== Mcm7 DNA replication licensing factor MCM7 in Mus musculus (entries 1 to 193 of 387) ==

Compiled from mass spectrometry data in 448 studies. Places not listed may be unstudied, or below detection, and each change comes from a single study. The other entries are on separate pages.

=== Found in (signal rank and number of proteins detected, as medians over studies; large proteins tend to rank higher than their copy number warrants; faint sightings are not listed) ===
  induced regulatory T cells; #68 of 3800 (1 study)
  MH22a cells; #100 of 6300 (1 study)
  bone marrow pro/pre-B cells; #90 of 4200 (1 study)
  activated CD4+ T cells; #99 of 4600 (2 studies, 71 to 130)
  spermatocytes; #130 of 7000 (1 study)
  spermatogonia; #120 of 5900 (2 studies, 120 to 130)
  retinal progenitor cells; #110 of 4700 (1 study)
  T-cell blasts; #130 of 4100 (1 study)
  blood progenitor cells; #190 of 8300 (1 study)
  mIMCD-3 cells; #170 of 5100 (2 studies, 150 to 190)
  somites; #210 of 7500 (1 study)
  posterior presomitic mesoderm; #210 of 7400 (1 study)
  gastruloids; #180 of 5000 (1 study)
  Th2 cells; #220 of 7200 (2 studies, 160 to 270)
  anterior presomitic mesoderm; #220 of 7500 (1 study)
  cytotoxic T cells; #220 of 6600 (5 studies, 210 to 280)
  muscle satellite cells; #140 of 2700 (1 study)
  KPK cells; #170 of 3700 (1 study)
  activated splenocytes; #200 of 5000 (1 study)
  preMegE bone marrow progenitors; #190 of 4200 (1 study)
  KP-1 cells; #180 of 3600 (1 study)
  Hoxb8-FL cells; #160 of 2600 (1 study)
  AML cells; #240 of 5600 (1 study)
  embryo head; #280 of 7400 (1 study)
  head; #250 of 5800 (1 study)
  preCFU-E bone marrow progenitors; #230 of 4400 (1 study)
  neocortex; #250 of 5100 (1 study)
  lineage-negative bone marrow cells; #230 of 4000 (1 study)
  lymph node T cells; #310 of 7000 (1 study)
  kidney medullary cells; #250 of 4200 (1 study)
  thymus; #350 of 7800 (3 studies, 110 to 480)
  hematopoietic progenitor cells; #340 of 6600 (1 study)
  MutuDC cells; #330 of 6400 (1 study)
  lung adenocarcinoma cells; #310 of 5500 (1 study)
  Ba/F3 cells; #300 of 4900 (3 studies, 200 to 350)
  Th17 cells; #290 of 4600 (2 studies, 280 to 300)
  CD8+ T cells; #350 of 6500 (15 studies, middle half 270 to 580)
  CLU177 cells; #280 of 4100 (1 study)
  pre-B cells; #240 of 3000 (2 studies, 200 to 290)
  bone marrow monocytes; #290 of 4100 (1 study)
  embryonic stem cells; #320 of 4900 (26 studies, middle half 200 to 470)
  pancreatic epithelial cells; #340 of 5400 (1 study)
  bone marrow inflammatory monocytes; #380 of 6700 (1 study)
  fetal liver HSPCs; #290 of 3800 (1 study)
  B16-F10 cells; #410 of 7400 (1 study)
  LM3 cells; #370 of 5800 (1 study)
  leukemia stem cells; #390 of 6100 (2 studies, 350 to 420)
  CGR8 cells; #400 of 6000 (1 study)
  GT1-7 cells; #320 of 3700 (1 study)
  tail tendon; #260 of 2300 (1 study)
  NSC-34 cells; #450 of 6300 (1 study)
  pluripotent stem cells; #470 of 7000 (1 study)
  MEF cells; #410 of 5100 (1 study)
  hepatocellular carcinoma tumor; #190 of 1100 (1 study)
  N9 microglia; #450 of 6300 (1 study)
  CD4+ T cells; #470 of 6600 (8 studies, middle half 380 to 900)
  LLC cells; #430 of 5500 (1 study)
  J774A.1 cells; #330 of 3200 (2 studies, 280 to 380)
  γδT17 cells; #460 of 6100 (1 study)
  neural stem cells; #360 of 3600 (4 studies, 270 to 640)
  B16 cells; #460 of 5600 (1 study)
  iKras PDAC cells; #440 of 5100 (1 study)
  BMA3.1A7 cells; #460 of 5500 (1 study)
  CT26 cells; #290 of 2100 (1 study)
  spinal cord neural stem cells; #460 of 5400 (1 study)
  Hoxb8 progenitor cells; #440 of 4800 (1 study)
  activated T cells; #310 of 2300 (1 study)
  neuroblastoma tumor; #600 of 8200 (2 studies, 570 to 630)
  hematopoietic stem cells; #260 of 1500 (3 studies, 210 to 500)
  NCU10K cells; #400 of 3600 (1 study)
  ML-1 cells; #560 of 7000 (1 study)
  blastocyst; #430 of 4200 (5 studies, 370 to 670)
  fibroblasts; #550 of 6400 (2 studies, 230 to 860)
  small cell lung cancer cells; #520 of 5700 (1 study)
  neural progenitor cells; #340 of 2400 (3 studies, 42 to 350)
  bone marrow neutrophils; #430 of 3700 (4 studies, 200 to 850)
  T cells; #500 of 5100 (4 studies, 400 to 750)
  embryo; #520 of 5400 (2 studies, 250 to 800)
  NIH-3T3 cells; #470 of 4300 (9 studies, middle half 450 to 620)
  LSK hematopoietic stem and progenitor cells; #290 of 1500 (1 study)
  muscle stem cells; #620 of 6900 (1 study)
  TtT/GF cells; #330 of 2000 (1 study)
  Neuro-2a cells; #550 of 5200 (4 studies, 350 to 920)
  blood basophils; #470 of 3700 (1 study)
  natural killer cells; #520 of 4600 (2 studies, 400 to 640)
  embryonic cerebral cortex; #620 of 6200 (2 studies, 600 to 640)
  spleen T cells; #460 of 3300 (1 study)
  forearm bone; #640 of 6400 (1 study)
  lung tumor; #570 of 5000 (2 studies, 130 to 1000)
  cancer-associated fibroblasts; #620 of 5500 (1 study)
  AML12 cells; #530 of 4100 (3 studies, 350 to 730)
  activated B cells; #740 of 7800 (2 studies, 330 to 1200)
  lung tumor-derived cells; #360 of 1800 (1 study)
  MPC3 cells; #430 of 2500 (1 study)
  calvaria; #580 of 4600 (1 study)
  ileum; #690 of 6100 (1 study)
  pancreatic cancer organoids; #640 of 5100 (1 study)
  pelvis; #710 of 6100 (1 study)
  immortalized bone marrow-derived macrophages; #600 of 4400 (5 studies, 360 to 1900)
  embryonic fibroblasts; #650 of 5000 (25 studies, middle half 350 to 890)
  MIN6 cells; #710 of 5600 (2 studies, 200 to 1200)
  colon crypt stem cells; #380 of 1600 (1 study)
  naive CD4+ T cells; #570 of 3500 (4 studies, 320 to 900)
  femur; #600 of 3700 (2 studies, 560 to 640)
  naive CD8+ T cells; #680 of 4700 (2 studies, 490 to 870)
  intestinal organoids; #670 of 4600 (3 studies, 390 to 710)
  spleen B cells; #770 of 5900 (2 studies, 670 to 860)
  bone marrow; #520 of 2600 (5 studies, 280 to 780)
  cortical cultures (Mus musculus with Human alphaherpesvirus 1); #650 of 4100 (1 study)
  Pfa1 embryonic fibroblasts; #450 of 1900 (1 study)
  primary myoblasts; #760 of 5000 (2 studies, 670 to 840)
  C2C12 cells; #840 of 6100 (2 studies, 690 to 980)
  BV-2 cells; #840 of 6000 (5 studies, 730 to 1200)
  distal colon; #840 of 6000 (1 study)
  RAW264.7 cells; #770 of 4900 (5 studies, 550 to 970)
  Hoxb8-derived neutrophils; #700 of 3900 (1 study)
  proximal colon; #860 of 5900 (1 study)
  spleen; #890 of 6300 (12 studies, middle half 480 to 1300)
  B cells; #880 of 6000 (3 studies, 200 to 1600)
  bEnd.3 cells; #850 of 5300 (2 studies, 710 to 1000)
  IMG microglial cells; #1000 of 7700 (2 studies)
  dendritic cells; #280 of 560 (1 study)
  Pfa1 cells; #760 of 4100 (1 study)
  E0771 cells; #930 of 6000 (1 study)
  cortical thymic epithelial cells; #650 of 2900 (1 study)
  inhibitory forebrain neurons; #740 of 3800 (1 study)
  spinal cord stem cell cultures; #850 of 4900 (1 study)
  colon (Mus musculus with Citrobacter rodentium); #840 of 4700 (1 study)
  cardiac outflow tract; #970 of 6200 (1 study)
  forepaw; #720 of 3500 (1 study)
  cortical neurons (Mus musculus with West Nile virus); #860 of 4800 (1 study)
  Hepa 1-6 cells; #970 of 6100 (2 studies, 660 to 1300)
  back skin; #750 of 3600 (1 study)
  bone marrow stromal cells; #360 of 800 (1 study)
  RAW264.7 cells (Mus musculus with Streptococcus suis); #720 of 2800 (1 study)
  J774A.1 cells (Mus musculus with Mycobacterium smegmatis); #280 of 430 (1 study)
  RIL-175 cells; #600 of 1900 (1 study)
  pancreatic cancer cells; #1200 of 7100 (1 study)
  splenic CD4+ T cells; #570 of 1700 (1 study)
  immortalized macrophages; #820 of 3400 (2 studies, 430 to 1200)
  cardiac endothelial cells; #660 of 2100 (1 study)
  round spermatids; #1100 of 6100 (2 studies, 860 to 1400)
  hepatoma cells; #1400 of 8600 (1 study)
  late 1-cell embryo; #1100 of 5200 (2 studies, 780 to 1400)
  Y1 cells; #890 of 3400 (1 study)
  late 2-cell embryo; #1100 of 5200 (2 studies, 860 to 1400)
  ovary; #1300 of 6900 (2 studies, 860 to 1700)
  spinal cord macrophages; #1400 of 8400 (1 study)
  cortical cultures; #1000 of 4200 (1 study)
  C2C12 myoblasts; #650 of 1700 (1 study)
  colon absorptive progenitor cells; #640 of 1600 (1 study)
  preosteoclasts; #1200 of 5600 (1 study)
  mini-oocytes; #1300 of 6000 (1 study)
  8-cell embryo; #800 of 2400 (3 studies, 760 to 1500)
  morula; #810 of 2400 (4 studies, 740 to 1500)
  tenocytes; #1300 of 6200 (1 study)
  lung neutrophils; #1100 of 4000 (2 studies, 830 to 1300)
  jejunum; #1300 of 5400 (3 studies, 830 to 3600)
  bone marrow-derived macrophages; #1200 of 5100 (11 studies, middle half 760 to 1700)
  blood myeloid cells; #1400 of 6000 (1 study)
  alveolar macrophages; #1100 of 4000 (1 study)
  osteoclasts; #1100 of 3400 (1 study)
  oocytes and preimplantation embryos; #1000 of 2600 (1 study)
  colon secretory progenitor cells; #670 of 1100 (1 study)
  oocytes; #1200 of 3600 (4 studies, 730 to 1600)
  MII oocytes; #1500 of 5200 (3 studies, 840 to 1500)
  full-grown oocytes; #1200 of 3800 (2 studies, 1200 to 1300)
  mast cells; #1600 of 6600 (1 study)
  skin fibroblasts; #1500 of 5400 (1 study)
  lens; #1200 of 3200 (1 study)
  cortical astrocytes; #1700 of 6500 (1 study)
  Hoxb8-derived macrophages; #1500 of 5100 (2 studies, 1100 to 1900)
  macrophages; #1600 of 5500 (2 studies, 780 to 2300)
  testis; #1600 of 5500 (8 studies, middle half 1200 to 1900)
  paw skin; #1800 of 6900 (2 studies, 1700 to 1900)
  colon enterocytes; #830 of 1500 (1 study)
  3T3-L1 adipocytes; #1200 of 3000 (1 study)
  mammary tumor cells; #1200 of 2800 (2 studies, 570 to 1800)
  bone marrow-derived dendritic cells; #1300 of 3200 (1 study)
  lymph node fibroblastic reticular cells; #1200 of 2800 (1 study)
  liver endothelial cells; #1500 of 4100 (1 study)
  colon; #1600 of 4800 (7 studies, 1400 to 2500)
  pericytes; #1600 of 5000 (1 study)
  monocytic MDSCs; #1000 of 1900 (1 study)
  cortical GFP-negative cells; #1300 of 3200 (1 study)
  colon epithelial cells; #1800 of 5800 (4 studies, 480 to 3100)
  large intestine; #2100 of 7300 (1 study)
  cortical projection neurons; #930 of 1400 (1 study)
  peritoneal mast cells; #1700 of 4700 (1 study)
  midbrain; #1800 of 5100 (1 study)
  granulosa cells; #1400 of 3200 (1 study)
  marginal zone B cells; #1800 of 4900 (1 study)
  splenic marginal zone B cells; #1800 of 4900 (1 study)